# Pseudomonas putida PP_5126 – HDOD domain-containing protein [Q88CQ4]

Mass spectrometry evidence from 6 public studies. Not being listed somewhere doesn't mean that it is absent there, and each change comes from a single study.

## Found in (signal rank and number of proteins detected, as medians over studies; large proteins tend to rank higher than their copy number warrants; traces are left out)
* cultured cells  rank 1300 of 2400 (6 studies, 670 to 2200)

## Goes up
* Pseudomonas putida KT2440 strain HGL0496 cultured in M9 glucose medium | isoprenol vs no isoprenol | 7-fold (n=3)
* Pseudomonas putida KT2440 strain HGL0640 cultured in M9 glucose medium | isoprenol vs no isoprenol | 16-fold (n=3)

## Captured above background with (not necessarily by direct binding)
* Pseudomonas putida KT2440 cells labeled in situ and enriched on streptavidin | PQQ2 probe vs native PQQ | 2.1-fold (n=4)